# Sus scrofa OTUB1, Ubiquitin thioesterase

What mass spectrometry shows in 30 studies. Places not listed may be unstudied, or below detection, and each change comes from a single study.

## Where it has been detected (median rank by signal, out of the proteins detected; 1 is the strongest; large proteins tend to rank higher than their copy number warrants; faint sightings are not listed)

- IPEC-J2 cells	#160 of 2000 (1 study)
- IPEC-J2 cells (Sus scrofa with Salmonella enterica)	#200 of 2100 (1 study)
- pancreatic ductal organoids	#530 of 8300 (1 study)
- cerebral cortex	#500 of 4600 (1 study)
- caudate nucleus	#620 of 5100 (1 study)
- endometrium	#690 of 5100 (1 study)
- peripheral blood mononuclear cells	#590 of 2800 (1 study)
- lung	#790 of 4200 (2 studies, 570 to 1000)
- granulosa cells	#760 of 3700 (2 studies, 560 to 940)
- left atrium	#960 of 5200 (1 study)
- liver	#1000 of 5600 (1 study)
- small intestine submucosa	#520 of 1300 (1 study)
- lung	#790 of 2800 (2 studies, 460 to 1100)
- right atrium	#1100 of 5200 (1 study)
- lung lower lobe	#930 of 3200 (1 study)
- oocytes	#680 of 1700 (1 study)
- pancreas	#1300 of 6500 (2 studies, 960 to 1700)
- airway leukocytes	#840 of 2400 (1 study)
- lung upper lobe	#920 of 2900 (1 study)
- pituitary gland	#1400 of 6400 (1 study)
- jejunum	#640 of 1300 (1 study)
- stomach pylorus	#990 of 3000 (1 study)
- kidney	#1100 of 3300 (1 study)
- left ventricle	#1300 of 5000 (1 study)
- artery	#890 of 2100 (1 study)
- right ventricle	#1400 of 5000 (1 study)
- anterior pituitary cells	#1600 of 6400 (1 study)
- jejunum (Sus scrofa domesticus with Porcine epidemic diarrhea virus)	#720 of 1300 (1 study)
- breast	#990 of 2200 (1 study)
- skeletal muscle	#1200 of 3000 (1 study)
- heart	#1100 of 2400 (1 study)
- longissimus dorsi muscle	#1700 of 5100 (1 study)
- vocal fold	#980 of 1600 (1 study)
- proximal colon	#1500 of 3500 (1 study)
- heart left ventricle	#1500 of 3500 (1 study)
- distal colon	#1500 of 3200 (1 study)
- jejunum	#1800 of 3500 (1 study)
- ileum	#1800 of 3300 (1 study)

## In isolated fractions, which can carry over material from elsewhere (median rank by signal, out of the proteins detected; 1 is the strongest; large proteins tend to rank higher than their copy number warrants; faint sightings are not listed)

- heart, extracellular matrix	#110 of 530 (1 study)
- small intestine, decellularized extracellular matrix	#200 of 730 (1 study)